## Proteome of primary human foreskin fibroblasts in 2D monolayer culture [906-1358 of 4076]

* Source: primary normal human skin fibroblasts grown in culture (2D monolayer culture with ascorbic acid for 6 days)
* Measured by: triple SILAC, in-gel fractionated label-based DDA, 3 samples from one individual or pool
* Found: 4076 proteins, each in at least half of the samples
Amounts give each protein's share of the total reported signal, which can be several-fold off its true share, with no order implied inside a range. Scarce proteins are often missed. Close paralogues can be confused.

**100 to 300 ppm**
ABCF3 (ATP-binding cassette sub-family F member 3); ADSS2 (Adenylosuccinate synthetase isozyme 2); AIFM1 (Apoptosis-inducing factor 1, mitochondrial); AIMP1 (Aminoacyl tRNA synthase complex-interacting multifunctional protein 1); ALDH1L2 (Mitochondrial 10-formyltetrahydrofolate dehydrogenase); APMAP (Adipocyte plasma membrane-associated protein); ARMC9 (LisH domain-containing protein ARMC9); ATP5F1C (ATP synthase F(1) complex subunit gamma, mitochondrial); ATR (Serine/threonine-protein kinase ATR).
BAG3 (BAG family molecular chaperone regulator 3); CAPZA2 (F-actin-capping protein subunit alpha-2); CASP8 (Caspase-8); CCAR1 (Cell division cycle and apoptosis regulator protein 1); CLTB (Clathrin light chain B); COPS4 (COP9 signalosome complex subunit 4); CPSF6 (Cleavage and polyadenylation specificity factor subunit 6); CTSZ (Cathepsin Z); CUL1 (Cullin-1).
CUL4A (Cullin-4A); DHCR7 (7-dehydrocholesterol reductase); DIS3 (Exosome complex exonuclease RRP44); DNAJA1 (DnaJ homolog subfamily A member 1); DYNC1LI1 (Cytoplasmic dynein 1 light intermediate chain 1); EIF3C/EIF3CL (Eukaryotic translation initiation factor 3 subunit C); EIF3J (Eukaryotic translation initiation factor 3 subunit J); EIF4G3 (Eukaryotic translation initiation factor 4 gamma 3); EMC1 (ER membrane protein complex subunit 1).
FLOT1 (Flotillin-1); FNDC3B (Fibronectin type III domain-containing protein 3B); GIGYF2 (GRB10-interacting GYF protein 2); GNS (N-acetylglucosamine-6-sulfatase); GPS1 (COP9 signalosome complex subunit 1); GSTO1 (Glutathione S-transferase omega-1); HMGB1/HMGB1P1 (High mobility group protein B1); HNRNPA0 (Heterogeneous nuclear ribonucleoprotein A0); HTRA1 (Serine protease HTRA1).
IDE (Insulin-degrading enzyme); KMT2A (Histone-lysine N-methyltransferase 2A); KRT10 (Keratin, type I cytoskeletal 10); LAMA3 (Laminin subunit alpha-3); LAMA5 (Laminin subunit alpha-5); LMOD1 (Leiomodin-1); LRBA (Lipopolysaccharide-responsive and beige-like anchor protein); LRPAP1 (Alpha-2-macroglobulin receptor-associated protein); LRSAM1 (E3 ubiquitin-protein ligase LRSAM1).
MAP1S (Microtubule-associated protein 1S); MBOAT7 (Membrane-bound acylglycerophosphatidylinositol O-acyltransferase MBOAT7); MIA3 (Transport and Golgi organization protein 1 homolog); MOGS (Mannosyl-oligosaccharide glucosidase); NAGK (N-acetyl-D-glucosamine kinase); NAP1L1 (Nucleosome assembly protein 1-like 1); NAPA (Alpha-soluble NSF attachment protein); NID2 (Nidogen-2); NSUN2 (RNA cytosine C(5)-methyltransferase NSUN2).
NUP107 (Nuclear pore complex protein Nup107); NUP160 (Nuclear pore complex protein Nup160); NUP205 (Nuclear pore complex protein Nup205); OGT (UDP-N-acetylglucosamine--peptide N-acetylglucosaminyltransferase 110 kDa subunit); OXCT1 (Succinyl-CoA:3-ketoacid coenzyme A transferase 1, mitochondrial); P4HA1 (Prolyl 4-hydroxylase subunit alpha-1); P4HA2 (Prolyl 4-hydroxylase subunit alpha-2); PARVA (Alpha-parvin); PBXIP1 (Pre-B-cell leukemia transcription factor-interacting protein 1).
PDE5A (cGMP-specific 3',5'-cyclic phosphodiesterase); PDHB (Pyruvate dehydrogenase E1 component subunit beta, mitochondrial); PITPNB (Phosphatidylinositol transfer protein beta isoform); PLCG1 (1-phosphatidylinositol 4,5-bisphosphate phosphodiesterase gamma-1); PPP2R2A (Serine/threonine-protein phosphatase 2A 55 kDa regulatory subunit B alpha isoform); PRKAR2A (cAMP-dependent protein kinase type II-alpha regulatory subunit); PSMA4 (Proteasome subunit alpha type-4); PSME1 (Proteasome activator complex subunit 1); PTPN11 (Tyrosine-protein phosphatase non-receptor type 11).
RANBP1 (Ran-specific GTPase-activating protein); RAP1GDS1 (Rap1 GTPase-GDP dissociation stimulator 1); RCC1 (Regulator of chromosome condensation); RELA (Transcription factor p65); RPA1 (Replication protein A 70 kDa DNA-binding subunit); RPL18 (Large ribosomal subunit protein eL18); RPL29 (Large ribosomal subunit protein eL29); SAMHD1 (Deoxynucleoside triphosphate triphosphohydrolase SAMHD1); SEC22B (Vesicle-trafficking protein SEC22b).
SEC24A (Protein transport protein Sec24A); SF3A3 (Splicing factor 3A subunit 3); SLTM (SAFB-like transcription modulator); SMARCA4 (SWI/SNF-related matrix-associated actin-dependent regulator of chromatin subfamily A member 4); SMC4 (Structural maintenance of chromosomes protein 4); SPATS2L (SPATS2-like protein); SRP54 (Signal recognition particle subunit SRP54); SUCLG2 (Succinate--CoA ligase [GDP-forming] subunit beta, mitochondrial); SULF1 (Extracellular sulfatase Sulf-1).
SURF4 (Surfeit locus protein 4); TARDBP (TAR DNA-binding protein 43); TBCB (Tubulin-folding cofactor B); TBL2 (Transducin beta-like protein 2); TFG (Protein TFG); TFPI2 (Tissue factor pathway inhibitor 2); THSD4 (Thrombospondin type-1 domain-containing protein 4); TMEM43 (Transmembrane protein 43); TMOD3 (Tropomodulin-3).
TMX1 (Thioredoxin-related transmembrane protein 1); TXLNA (Alpha-taxilin); UFL1 (E3 UFM1-protein ligase 1); USP10 (Ubiquitin carboxyl-terminal hydrolase 10); USP15 (Ubiquitin carboxyl-terminal hydrolase 15); VPS13C (Intermembrane lipid transfer protein VPS13C); VTA1 (Vacuolar protein sorting-associated protein VTA1 homolog); WDR44 (WD repeat-containing protein 44); WNK1 (Serine/threonine-protein kinase WNK1).
XPNPEP1 (Xaa-Pro aminopeptidase 1); XPO7 (Exportin-7); XRN2 (5'-3' exoribonuclease 2); YTHDF3 (YTH domain-containing family protein 3).

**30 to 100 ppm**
ACAA1 (3-ketoacyl-CoA thiolase, peroxisomal); ACAA2 (3-ketoacyl-CoA thiolase, mitochondrial); ACAD11 (Acyl-CoA dehydrogenase family member 11); ACADM (Medium-chain specific acyl-CoA dehydrogenase, mitochondrial); ACAT2 (Acetyl-CoA acetyltransferase, cytosolic); ACOT7 (Cytosolic acyl coenzyme A thioester hydrolase); ACOT9 (Acyl-coenzyme A thioesterase 9, mitochondrial); ACSS2 (Acetyl-coenzyme A synthetase, cytoplasmic); ACTL6A (Actin-like protein 6A); ACTR10 (Actin-related protein 10); ADK (Adenosine kinase); ADNP (Activity-dependent neuroprotector homeobox protein); ADSL (Adenylosuccinate lyase); AGL (Glycogen debranching enzyme); AGPS (Alkyldihydroxyacetonephosphate synthase, peroxisomal); AHCTF1 (Protein ELYS); AIP (AH receptor-interacting protein); AKAP13 (A-kinase anchor protein 13); AKR1A1 (Aldo-keto reductase family 1 member A1); AKR1C1/AKR1C2/AKR1C4 (Aldo-keto reductase family 1 member C1); AKR7A2 (Aflatoxin B1 aldehyde reductase member 2).
ALDH16A1 (Aldehyde dehydrogenase family 16 member A1); ALYREF (THO complex subunit 4); AMPD2 (AMP deaminase 2); ANKHD1 (Ankyrin repeat and KH domain-containing protein 1); ANKRD13A (Ankyrin repeat domain-containing protein 13A); ANP32A (Acidic leucine-rich nuclear phosphoprotein 32 family member A); APP (Amyloid-beta precursor protein); ARFGAP1 (ADP-ribosylation factor GTPase-activating protein 1); ARFGAP3 (ADP-ribosylation factor GTPase-activating protein 3); ARFGEF1 (Brefeldin A-inhibited guanine nucleotide-exchange protein 1); ARHGAP18 (Rho GTPase-activating protein 18); ARHGAP35 (Rho GTPase-activating protein 35); ARHGEF17 (Rho guanine nucleotide exchange factor 17); ARID1A (AT-rich interactive domain-containing protein 1A); ASAP1 (Arf-GAP with SH3 domain, ANK repeat and PH domain-containing protein 1); ASMTL (Probable bifunctional dTTP/UTP pyrophosphatase/methyltransferase protein); ASPSCR1 (Tether containing UBX domain for GLUT4); ATP13A1 (Endoplasmic reticulum transmembrane helix translocase); ATP1B3 (Sodium/potassium-transporting ATPase subunit beta-3); ATP6V1E1 (V-type proton ATPase subunit E 1); ATXN10 (Ataxin-10).
BAX (Apoptosis regulator BAX); BAZ1B (Tyrosine-protein kinase BAZ1B); BLM (RecQ-like DNA helicase BLM); BPNT1 (3'(2'),5'-bisphosphate nucleotidase 1); CACYBP (Calcyclin-binding protein); CAP2 (Adenylyl cyclase-associated protein 2); CAPNS1 (Calpain small subunit 1); CBR3 (Carbonyl reductase [NADPH] 3); CC2D1A (Coiled-coil and C2 domain-containing protein 1A); CCDC47 (PAT complex subunit CCDC47); CCDC6 (Coiled-coil domain-containing protein 6); CD99 (CD99 antigen); CDH2 (Cadherin-2); CDK2 (Cyclin-dependent kinase 2); CEBPZ (CCAAT/enhancer-binding protein zeta); CHMP4B (Charged multivesicular body protein 4b); CLPTM1 (Putative lipid scramblase CLPTM1); CLTA (Clathrin light chain A); CNN1 (Calponin-1); COPG2 (Coatomer subunit gamma-2); COPS2 (COP9 signalosome complex subunit 2).
COPS3 (COP9 signalosome complex subunit 3); COPS5 (COP9 signalosome complex subunit 5); CPSF1 (Cleavage and polyadenylation specificity factor subunit 1); CROCC (Rootletin); CSRP1 (Cysteine and glycine-rich protein 1); CTBP1 (C-terminal-binding protein 1); CTBP2 (C-terminal-binding protein 2); CUL2 (Cullin-2); CYBRD1 (Plasma membrane ascorbate-dependent reductase CYBRD1); DAD1 (Dolichyl-diphosphooligosaccharide--protein glycosyltransferase subunit DAD1); DAZAP1 (DAZ-associated protein 1); DCTN4 (Dynactin subunit 4); DDAH1 (N(G),N(G)-dimethylarginine dimethylaminohydrolase 1); DDAH2 (Putative hydrolase DDAH2); DDX24 (ATP-dependent RNA helicase DDX24); DDX27 (Probable ATP-dependent RNA helicase DDX27); DECR1 (2,4-dienoyl-CoA reductase [(3E)-enoyl-CoA-producing], mitochondrial); DEK (Protein DEK); DENR (Density-regulated protein); DGKA (Diacylglycerol kinase alpha); DHX16 (Pre-mRNA-splicing factor ATP-dependent RNA helicase DHX16).
DHX38 (Pre-mRNA-splicing factor ATP-dependent RNA helicase PRP16); DIDO1 (Death-inducer obliterator 1); DKC1 (H/ACA ribonucleoprotein complex subunit DKC1); DNAJA2 (DnaJ homolog subfamily A member 2); DNAJC3 (DnaJ homolog subfamily C member 3); DNAJC8 (DnaJ homolog subfamily C member 8); DPP4 (Dipeptidyl peptidase 4); DPYD (Dihydropyrimidine dehydrogenase [NADP(+)]); DTX3L (E3 ubiquitin-protein ligase DTX3L); ECE1 (Endothelin-converting enzyme 1); ECH1 (Delta(3,5)-Delta(2,4)-dienoyl-CoA isomerase, mitochondrial); EFEMP2 (EGF-containing fibulin-like extracellular matrix protein 2); EFHD2 (EF-hand domain-containing protein D2); EFL1 (Elongation factor-like GTPase 1); EHBP1L1 (EH domain-binding protein 1-like protein 1); EIF2AK2 (Interferon-induced, double-stranded RNA-activated protein kinase); EIF2B5 (Translation initiation factor eIF2B subunit epsilon); EIF3H (Eukaryotic translation initiation factor 3 subunit H); EIF3M (Eukaryotic translation initiation factor 3 subunit M); EIF5 (Eukaryotic translation initiation factor 5); EIF5B (Eukaryotic translation initiation factor 5B).
ELMO2 (Engulfment and cell motility protein 2); ELP1 (Elongator complex protein 1); EMD (Emerin); ENO2/ENO3 (Gamma-enolase); ENPP1 (Ectonucleotide pyrophosphatase/phosphodiesterase family member 1); EPS15 (Epidermal growth factor receptor substrate 15); EPS15L1 (Epidermal growth factor receptor substrate 15-like 1); ERBIN (Erbin); ERO1A (ERO1-like protein alpha); ERP29 (Endoplasmic reticulum resident protein 29); EXOC4 (Exocyst complex component 4); FAF1 (FAS-associated factor 1); FAP (Prolyl endopeptidase FAP); FARP1 (FERM, ARHGEF and pleckstrin domain-containing protein 1); FEN1 (Flap endonuclease 1); FIP1L1 (Pre-mRNA 3'-end-processing factor FIP1); FKBP8 (Peptidyl-prolyl cis-trans isomerase FKBP8); FNDC3A (Fibronectin type-III domain-containing protein 3A); G3BP2 (Ras GTPase-activating protein-binding protein 2); GAK (Cyclin-G-associated kinase); GAPVD1 (GTPase-activating protein and VPS9 domain-containing protein 1).
GBA1 (Lysosomal acid glucosylceramidase); GFM1 (Elongation factor G, mitochondrial); GLOD4 (Glyoxalase domain-containing protein 4); GNAS (Guanine nucleotide-binding protein G(s) subunit alpha isoforms XLas); GNL3 (Guanine nucleotide-binding protein-like 3); GOPC (Golgi-associated PDZ and coiled-coil motif-containing protein); GORASP2 (Golgi reassembly-stacking protein 2); GRHPR (Glyoxylate reductase/hydroxypyruvate reductase); GTPBP4 (GTP-binding protein 4); H6PD (GDH/6PGL endoplasmic bifunctional protein); HDAC1 (Histone deacetylase 1); HEATR1 (HEAT repeat-containing protein 1); HEXA (Beta-hexosaminidase subunit alpha); HLA-B (HLA class I histocompatibility antigen, B alpha chain); HLA-H (Putative HLA class I histocompatibility antigen, alpha chain H); HNRNPH2 (Heterogeneous nuclear ribonucleoprotein H2); HOOK3 (Protein Hook homolog 3); ICAM1 (Intercellular adhesion molecule 1); IFIT1 (Antiviral innate immune response effector IFIT1); IFIT3 (Interferon-induced protein with tetratricopeptide repeats 3); INPPL1 (Phosphatidylinositol 3,4,5-trisphosphate 5-phosphatase 2).
IQGAP3 (Ras GTPase-activating-like protein IQGAP3); ITGA6 (Integrin alpha-6); ITPR3 (Inositol 1,4,5-trisphosphate-gated calcium channel ITPR3); JUP (Junction plakoglobin); KDM3B (Lysine-specific demethylase 3B); KPNA2 (Importin subunit alpha-1); KPNA4 (Importin subunit alpha-3); KPNA6 (Importin subunit alpha-7); KRT16 (Keratin, type I cytoskeletal 16); KTN1 (Kinectin); LAMC2 (Laminin subunit gamma-2); LETM1 (Mitochondrial proton/calcium exchanger protein); LGALS3 (Galectin-3); LMAN2 (Vesicular integral-membrane protein VIP36); LMCD1 (LIM and cysteine-rich domains protein 1); LNPEP (Leucyl-cystinyl aminopeptidase); LPXN (Leupaxin); LTBP1 (Latent-transforming growth factor beta-binding protein 1); MAGED2 (Melanoma-associated antigen D2); MAN2A1 (Alpha-mannosidase 2); MARCKSL1 (MARCKS-related protein).
MAVS (Mitochondrial antiviral-signaling protein); MBNL1 (Muscleblind-like protein 1); METAP2 (Methionine aminopeptidase 2); MINK1 (Misshapen-like kinase 1); MME (Neprilysin); MMUT (Methylmalonyl-CoA mutase, mitochondrial); MSH2 (DNA mismatch repair protein Msh2); MTREX (Exosome RNA helicase MTR4); MYADM (Myeloid-associated differentiation marker); NCAPD2 (Condensin complex subunit 1); NCLN (BOS complex subunit NCLN); NCSTN (Nicastrin); NEK7 (Serine/threonine-protein kinase Nek7); NEMF (Ribosome quality control complex subunit NEMF); NMT1 (Glycylpeptide N-tetradecanoyltransferase 1); NNMT (Nicotinamide N-methyltransferase); NOL6 (Nucleolar protein 6); NOTCH2 (Neurogenic locus notch homolog protein 2); NPLOC4 (Nuclear protein localization protein 4 homolog); NR3C1 (Glucocorticoid receptor); NUCB2 (Nucleobindin-2).
NUMB (Protein numb homolog); NUP88 (Nuclear pore complex protein Nup88); NXN (Nucleoredoxin); OAS3 (2'-5'-oligoadenylate synthase 3); OPA1 (Dynamin-like GTPase OPA1, mitochondrial); OPTN (Optineurin); OXSR1 (Serine/threonine-protein kinase OSR1); PABPN1 (Polyadenylate-binding protein 2); PACS1 (Phosphofurin acidic cluster sorting protein 1); PACSIN2 (Protein kinase C and casein kinase substrate in neurons protein 2); PAPSS1 (Bifunctional 3'-phosphoadenosine 5'-phosphosulfate synthase 1); PARK7 (Parkinson disease protein 7); PARP14 (Protein mono-ADP-ribosyltransferase PARP14); PC (Pyruvate carboxylase, mitochondrial); PDGFRA (Platelet-derived growth factor receptor alpha); PDHA1 (Pyruvate dehydrogenase E1 component subunit alpha, somatic form, mitochondrial); PDLIM4 (PDZ and LIM domain protein 4); PDS5A (Sister chromatid cohesion protein PDS5 homolog A); PDS5B (Sister chromatid cohesion protein PDS5 homolog B); PDXDC1 (Pyridoxal-dependent decarboxylase domain-containing protein 1); PFN1 (Profilin-1).
PGM2 (Phosphopentomutase); PIH1D1 (PIH1 domain-containing protein 1); PKN2 (Serine/threonine-protein kinase N2); PLEKHA5 (Pleckstrin homology domain-containing family A member 5); PLOD2 (Procollagen-lysine,2-oxoglutarate 5-dioxygenase 2); PNPLA6 (Patatin-like phospholipase domain-containing protein 6); POLR2A (DNA-directed RNA polymerase II subunit RPB1); POP1 (Ribonucleases P/MRP protein subunit POP1); PPIB (Peptidyl-prolyl cis-trans isomerase B); PPM1G (Protein phosphatase 1G); PPME1 (Protein phosphatase methylesterase 1); PPP1R7 (Protein phosphatase 1 regulatory subunit 7); PPP1R9B (Neurabin-2); PPP2CA (Serine/threonine-protein phosphatase 2A catalytic subunit alpha isoform); PPP2R5D (Serine/threonine-protein phosphatase 2A 56 kDa regulatory subunit delta isoform); PPP5C (Serine/threonine-protein phosphatase 5); PREP (Prolyl endopeptidase); PRKCA (Protein kinase C alpha type); PRPS1 (Ribose-phosphate pyrophosphokinase 1); PSAT1 (Phosphoserine aminotransferase); PSMA6 (Proteasome subunit alpha type-6).
PSMA7 (Proteasome subunit alpha type-7); PSMB7 (Proteasome subunit beta type-7); PSMD14 (26S proteasome non-ATPase regulatory subunit 14); PSMD7 (26S proteasome non-ATPase regulatory subunit 7); PSPC1 (Paraspeckle component 1); PTGR1 (Prostaglandin reductase 1); PTGS1 (Prostaglandin G/H synthase 1); PTPN1 (Tyrosine-protein phosphatase non-receptor type 1); PTPN12 (Tyrosine-protein phosphatase non-receptor type 12); PTPN13 (Tyrosine-protein phosphatase non-receptor type 13); PTPRS (Receptor-type tyrosine-protein phosphatase S); PUM1 (Pumilio homolog 1); PUS7 (Pseudouridylate synthase 7 homolog); PXDN (Peroxidasin homolog); Q6ZSR9 (Uncharacterized protein FLJ45252); RANBP3 (Ran-binding protein 3); RASA1 (Ras GTPase-activating protein 1); RBM10 (RNA-binding protein 10); RBM12 (RNA-binding protein 12); RBM4 (RNA-binding protein 4); RCC2 (Protein RCC2).
RFTN1 (Raftlin); RIGI (Antiviral innate immune response receptor RIG-I); RIPK1 (Receptor-interacting serine/threonine-protein kinase 1); RIPOR1 (Rho family-interacting cell polarization regulator 1); RO60 (RNA-binding protein RO60); ROCK1 (Rho-associated protein kinase 1); RPL10 (Large ribosomal subunit protein uL16); RPL13A (Large ribosomal subunit protein uL13); RPL15 (Large ribosomal subunit protein eL15); RPL28 (Large ribosomal subunit protein eL28); RPS5 (Small ribosomal subunit protein uS7); RPS6KA3 (Ribosomal protein S6 kinase alpha-3); RRP12 (RRP12-like protein); RRP1B (Ribosomal RNA processing protein 1 homolog B); RSU1 (Ras suppressor protein 1); SACM1L (Phosphatidylinositol-3-phosphatase SAC1); SAFB2 (Scaffold attachment factor B2); SBDS (Ribosome maturation protein SBDS); SCARB2 (Lysosome membrane protein 2); SCRIB (Protein scribble homolog); SDC1 (Syndecan-1).
SDCBP (Syntenin-1); SERPINB1 (Leukocyte elastase inhibitor); SERPINB8 (Serpin B8); SFXN3 (Sideroflexin-3); SGTA (Small glutamine-rich tetratricopeptide repeat-containing protein alpha); SIN3A (Paired amphipathic helix protein Sin3a); SLC16A3 (Monocarboxylate transporter 4); SLC25A1 (Tricarboxylate transport protein, mitochondrial); SLC25A13 (Electrogenic aspartate/glutamate antiporter SLC25A13, mitochondrial); SLC25A5 (ADP/ATP translocase 2); SMARCC1 (SWI/SNF complex subunit SMARCC1); SMC1A (Structural maintenance of chromosomes protein 1A); SMCHD1 (Structural maintenance of chromosomes flexible hinge domain-containing protein 1); SMU1 (WD40 repeat-containing protein SMU1); SNRNP70 (U1 small nuclear ribonucleoprotein 70 kDa); SNRPA (U1 small nuclear ribonucleoprotein A); SNW1 (SNW domain-containing protein 1); SNX18 (Sorting nexin-18); SNX2 (Sorting nexin-2); SNX6 (Sorting nexin-6); SP100 (Nuclear autoantigen Sp-100).
SP140L (Nuclear body protein SP140-like protein); SPARC (SPARC); SQSTM1 (Sequestosome-1); SRC (Proto-oncogene tyrosine-protein kinase Src); SRM (Spermidine synthase); SRPK1 (SRSF protein kinase 1); SRPRB (Signal recognition particle receptor subunit beta); STAU1 (Double-stranded RNA-binding protein Staufen homolog 1); STMN1 (Stathmin); STRN (Striatin); STRN3 (Striatin-3); SUCLG1 (Succinate--CoA ligase [ADP/GDP-forming] subunit alpha, mitochondrial); SUPT6H (Transcription elongation factor SPT6); SYMPK (Symplekin); SYNE1 (Nesprin-1); SYNJ2 (Synaptojanin-2); TARBP1 (tRNA (guanosine(18)-2'-O)-methyltransferase TARBP1); TBL1XR1 (F-box-like/WD repeat-containing protein TBL1XR1); TCEA1 (Transcription elongation factor A protein 1); TGFB1I1 (Transforming growth factor beta-1-induced transcript 1 protein); TMEM119 (Transmembrane protein 119).
TMEM214 (Transmembrane protein 214); TP53I3 (Quinone oxidoreductase PIG3); TPM2 (Tropomyosin beta chain); TRIM29 (Tripartite motif-containing protein 29); TRIP12 (E3 ubiquitin-protein ligase TRIP12); TTN (Titin); TUBB8 (Tubulin beta-8 chain); U2AF1/U2AF1L4 (Splicing factor U2AF 35 kDa subunit); UBA7 (Ubiquitin-like modifier-activating enzyme 7); UBE3C (Ubiquitin-protein ligase E3C); UBE4B (Ubiquitin conjugation factor E4 B); UBQLN4 (Ubiquilin-4); UCHL1 (Ubiquitin carboxyl-terminal hydrolase isozyme L1); UFD1 (Ubiquitin recognition factor in ER-associated degradation protein 1); UROD (Uroporphyrinogen decarboxylase); USP47 (Ubiquitin carboxyl-terminal hydrolase 47); USP8 (Ubiquitin carboxyl-terminal hydrolase 8); VCAN (Versican core protein); VDAC3 (Non-selective voltage-gated ion channel VDAC3); VPS26A (Vacuolar protein sorting-associated protein 26A); WDFY1 (WD repeat and FYVE domain-containing protein 1).
YTHDF2 (YTH domain-containing family protein 2); ZC3H14 (Zinc finger CCCH domain-containing protein 14); ZMPSTE24 (CAAX prenyl protease 1 homolog); ZNF326 (DBIRD complex subunit ZNF326); ZNF598 (E3 ubiquitin-protein ligase ZNF598).